MAN2B2 Epididymis-specific alpha-mannosidase in Homo sapiens [Q9Y2E5] (entries 1 to 175 of 351)

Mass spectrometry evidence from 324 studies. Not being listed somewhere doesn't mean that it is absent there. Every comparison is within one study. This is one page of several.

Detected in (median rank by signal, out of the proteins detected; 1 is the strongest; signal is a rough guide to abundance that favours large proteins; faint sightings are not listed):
retinal pigment epithelium	#1100 of 7100 (1 study)
bronchoalveolar lavage fluid	#590 of 2000 (1 study)
urine	#540 of 1300 (10 studies, middle half 360 to 680)
skin mast cells	#850 of 2900 (1 study)
sweat	#490 of 920 (2 studies, 480 to 500)
aqueous humor	#540 of 1100 (3 studies, 490 to 700)
choroid plexus organoids	#1300 of 6300 (1 study)
iPSC-derived retinal pigment epithelium	#1500 of 7600 (1 study)
cultured adipocytes	#1300 of 6000 (1 study)
iPSC-derived microglia	#1300 of 5000 (2 studies, 1100 to 1400)
synovial fibroblasts	#1500 of 6000 (1 study)
bone marrow mesenchymal stromal cells	#1400 of 4800 (2 studies, 490 to 2300)
iPSC-derived endothelial cells	#1800 of 6700 (1 study)
blood outgrowth endothelial cells	#2100 of 8300 (1 study)
cardiac endothelial cells	#2100 of 8400 (1 study)
astrocytes	#1700 of 5600 (1 study)
thyroid	#1000 of 1900 (1 study)
valve interstitial cells	#2100 of 7600 (1 study)
induced hepatocytes	#1900 of 5900 (1 study)
astrocytes (Homo sapiens with Human immunodeficiency virus 1 with Severe acute respiratory syndrome coronavirus 2)	#1800 of 5600 (1 study)
astrocytes (Homo sapiens with Severe acute respiratory syndrome coronavirus 2)	#1900 of 5600 (1 study)
MO3.13 cells	#920 of 1300 (1 study)
GAMG cells	#2000 of 6600 (1 study)
MRC-5 cells	#1900 of 5900 (1 study)
patient-derived tumoroids	#2000 of 6600 (1 study)
liver endothelial cells	#2400 of 8400 (1 study)
aortic endothelial cells	#2400 of 8600 (1 study)
ARPE-19 cells	#2400 of 8300 (1 study)
lung endothelial cells	#2400 of 8500 (1 study)
thyroid gland	#1700 of 4100 (2 studies, 1500 to 1900)
adipose tissue mast cells	#1500 of 3000 (1 study)
skeletal muscle myotubes	#1600 of 3400 (2 studies, 1200 to 2000)
kidney tubular epithelial cells	#2600 of 9200 (1 study)
SK-HEP-1 cells	#1700 of 3600 (1 study)
articular chondrocytes	#2400 of 7200 (1 study)
hepatocyte-like cells	#1600 of 3300 (1 study)
MRC-5 cells (Homo sapiens with Simian adenovirus Y25 with Severe acute respiratory syndrome coronavirus 2)	#2200 of 5900 (1 study)
breast	#1500 of 2600 (1 study)
left ventricle myocardium	#1500 of 2800 (1 study)
hepatic stellate cells	#2300 of 6400 (1 study)
ovarian tumor	#2700 of 8900 (1 study)
myospheres	#1400 of 2500 (1 study)
bone marrow stromal stem cells	#1800 of 3700 (1 study)
cardiac fibroblasts	#1600 of 3200 (2 studies, 1500 to 1700)
differentiated neurons	#1700 of 3200 (1 study)
tear fluid	#1500 of 2700 (4 studies, 970 to 2200)
kidney endothelial cells	#2700 of 8500 (1 study)
iPSC-derived macrophages	#2600 of 7200 (2 studies, 1500 to 3700)
iPSC-derived astrocytes	#2600 of 6800 (4 studies, 910 to 3300)
pericytes	#2500 of 6500 (1 study)
jejunal enterocytes	#2500 of 6200 (1 study)
endothelial colony forming cells	#2900 of 8300 (1 study)
mature monocyte-derived dendritic cells	#1900 of 3800 (1 study)
AML cells	#2400 of 6000 (1 study)
WI-38 cells	#1600 of 2500 (1 study)
endometrium	#2000 of 4000 (1 study)
mesenchymal stem cells	#1900 of 3300 (1 study)
CD8+ T cell clones	#1800 of 2800 (1 study)
pancreas	#2600 of 6200 (3 studies, 1800 to 3900)
Hs 578T cells	#2500 of 5500 (1 study)
pericytes (Homo sapiens with Severe acute respiratory syndrome coronavirus 2)	#2800 of 6500 (1 study)
dermal fibroblasts	#2600 of 5800 (6 studies, 1500 to 3900)
hepatocytes	#2500 of 5100 (3 studies, 2300 to 3500)
skin-derived mast cells	#2200 of 4100 (1 study)
pericytes (Homo sapiens with Human immunodeficiency virus 1 with Severe acute respiratory syndrome coronavirus 2)	#2800 of 6500 (1 study)
pancreatic neuroendocrine neoplasm	#2900 of 7000 (1 study)
subcutaneous adipose tissue	#2200 of 3900 (1 study)
colon	#2500 of 4800 (1 study)
placenta barrier model	#3000 of 7000 (1 study)
T47D cells	#2700 of 5600 (3 studies, 2500 to 4100)
stratum corneum	#2200 of 3500 (1 study)
jejunal enteroids	#3000 of 6700 (1 study)
temporal artery	#2400 of 4200 (1 study)
kidney tubulointerstitium	#3100 of 6800 (1 study)
AML blasts	#2900 of 5800 (2 studies, 2500 to 3200)
cerebral organoids	#3200 of 7200 (4 studies, 1000 to 5200)
myocardium	#2900 of 6000 (1 study)
proximal tubular epithelial cells	#3000 of 6400 (1 study)
HL-60 cells	#2300 of 3800 (1 study)
LNCaP cells	#3100 of 6400 (4 studies, 1700 to 5200)
HFF cells infected with parasites (Toxoplasma gondii with Homo sapiens)	#2400 of 4000 (1 study)
jejunal mucosa	#3100 of 6400 (1 study)
iPSC-derived midbrain dopaminergic neurons	#3200 of 6800 (2 studies, 1700 to 4700)
dermal microvascular endothelial cells	#3100 of 6500 (1 study)
HFFF2 cells	#3200 of 6700 (1 study)
mature monocyte-derived dendritic cells (Homo sapiens with human herpesvirus 1)	#2400 of 3800 (1 study)
iPSC-derived neural cells	#3600 of 8300 (1 study)
THP-1 cells	#2800 of 5300 (4 studies, 1500 to 4200)
microglia	#3300 of 7200 (1 study)
brain endothelial cells	#3600 of 8500 (1 study)
melanoma	#3400 of 7300 (3 studies, 3000 to 4600)
3D bone model	#2300 of 3300 (1 study)
HUVEC	#3500 of 7500 (4 studies, 2700 to 5900)
breast tumor	#3300 of 6700 (1 study)
monocyte-derived mature dendritic cells	#2500 of 3900 (1 study)
BT-20 cells	#3600 of 8100 (1 study)
BJ-5ta cells	#3300 of 6400 (1 study)
LS180 cells	#4200 of 11000 (1 study)
fibroblasts	#3300 of 6800 (3 studies, 3000 to 4100)
dental pulp stem cells	#2700 of 4400 (1 study)
iPSC-derived cortical neurons	#2800 of 4600 (1 study)
pheochromocytoma cells	#2500 of 3600 (1 study)
monocyte-derived mature dendritic cells (Homo sapiens with Human alphaherpesvirus 1)	#2600 of 3900 (1 study)
THP-1 macrophages	#3300 of 6300 (2 studies, 3100 to 3500)
bone marrow mesenchymal stem cells	#2700 of 4000 (1 study)
skin fibroblasts	#3400 of 6700 (2 studies, 2900 to 4000)
nasal epithelium ALI culture	#2800 of 4300 (1 study)
THP-1 macrophages (Homo sapiens with Vaccinia virus)	#3600 of 7200 (1 study)
nasal epithelium ALI culture (Homo sapiens with Severe acute respiratory syndrome coronavirus 2)	#2800 of 4300 (1 study)
liver sinusoidal endothelial cells	#3600 of 6800 (1 study)
soleus muscle	#3300 of 5800 (1 study)
MDA-MB-231 cells	#3600 of 7000 (5 studies, 3000 to 4500)
pancreatic islets	#3300 of 5800 (2 studies, 2600 to 4000)
induced neurons	#3800 of 7600 (3 studies, 2200 to 3900)
kidney	#2900 of 4500 (1 study)
limbal epithelial stem cells	#2800 of 4100 (1 study)
blood neutrophils	#2900 of 4500 (3 studies, 2900 to 3200)
hTERT RPE-1 cells	#3900 of 7800 (2 studies, 3600 to 4200)
HT-1080 cells	#4100 of 8900 (1 study)
BT-549 cells	#3000 of 4800 (1 study)
liver	#3100 of 4900 (9 studies, middle half 2900 to 3300)
cholangiocytes	#3800 of 7500 (1 study)
HFFF-TERT fibroblasts (Homo sapiens with Human betaherpesvirus 5)	#3700 of 7000 (2 studies, 3000 to 4400)
peripheral blood leukemia cells	#3300 of 5600 (3 studies, 3200 to 3800)
pancreatic duct-like organoids	#3200 of 5000 (2 studies, 2500 to 3900)
U251 cells	#3300 of 5400 (1 study)
acute myeloid leukemia cells	#3000 of 4300 (1 study)
T cells	#3300 of 5100 (1 study)
synovial membrane	#3800 of 7000 (1 study)
monocyte-derived macrophages	#3500 of 5800 (5 studies, 1300 to 3800)
fibroblasts (Homo sapiens with Human betaherpesvirus 5)	#3800 of 6900 (1 study)
pancreatic tumor	#4200 of 8200 (2 studies, 3300 to 5000)
HFFF-TERT fibroblasts (Homo sapiens with Vaccinia virus)	#3900 of 7200 (1 study)
stem cell-derived islets	#3200 of 4700 (1 study)
pleura	#3400 of 5500 (1 study)
mesangial cells	#3800 of 6800 (1 study)
lung	#4600 of 9800 (2 studies, 4400 to 4800)
exocrine pancreas	#3800 of 6700 (1 study)
Huh7 cells	#4700 of 10000 (2 studies, 4200 to 5200)
SUM159PT cells	#3500 of 5600 (1 study)
kidney cortex	#3700 of 6200 (1 study)
SK-BR-3 cells	#3500 of 5600 (1 study)
bronchial epithelial cells	#3500 of 5500 (1 study)
cultured cancer cells	#4300 of 8300 (1 study)
thoracic aorta	#3900 of 6800 (1 study)
bronchial epithelial cells (Homo sapiens with Severe acute respiratory syndrome-related coronavirus)	#3500 of 5400 (1 study)
BT-474 cells	#3600 of 5800 (4 studies, 2400 to 5900)
MCF7 and T47D cells	#4100 of 7400 (1 study)
colorectal tumor	#4800 of 10000 (1 study)
MEG-01 cells	#4100 of 7400 (1 study)
LS1034 cells	#4300 of 7900 (1 study)
OV231 cells	#4100 of 7200 (1 study)
HFFF-TERT fibroblasts	#4100 of 7000 (1 study)
OPM-2 cells	#4400 of 8100 (1 study)
umbilical vein endothelial cells	#3700 of 5600 (2 studies, 3300 to 4000)
TEX cells	#4000 of 6800 (1 study)
organotypic epidermis	#4000 of 6700 (1 study)
iPSC-derived cardiomyocytes	#4700 of 8800 (2 studies, 3000 to 6400)
LP-1 cells	#4500 of 8100 (1 study)
IMR-90 cells	#4400 of 7500 (1 study)
skin tumor	#4100 of 6500 (1 study)
prostate cancer organoids	#4300 of 7100 (1 study)
Jurkat cells	#4200 of 6800 (3 studies, 3900 to 4400)
bronchial epithelial cells (Homo sapiens with Severe acute respiratory syndrome coronavirus 2)	#3700 of 5400 (1 study)
peripheral blood AML blasts	#3800 of 5500 (1 study)
CD8+ CAR-T cells	#4100 of 6400 (1 study)
U937 cells	#4100 of 6400 (3 studies, 2100 to 4700)
MCF7 cells	#4600 of 7800 (5 studies, 2100 to 5300)
mammary xenograft tumor (Homo sapiens with Mus musculus)	#4700 of 8100 (1 study)
N/TERT-1 keratinocytes	#4400 of 6900 (1 study)
transplanted colon organoids	#4400 of 6700 (1 study)
SK-MEL-28 cells	#5500 of 11000 (1 study)
U1 cells (Homo sapiens with Human immunodeficiency virus 1)	#4300 of 6400 (1 study)
leukemic stem/progenitor cells	#4700 of 7800 (1 study)
SU.86.86 cells	#4800 of 7900 (1 study)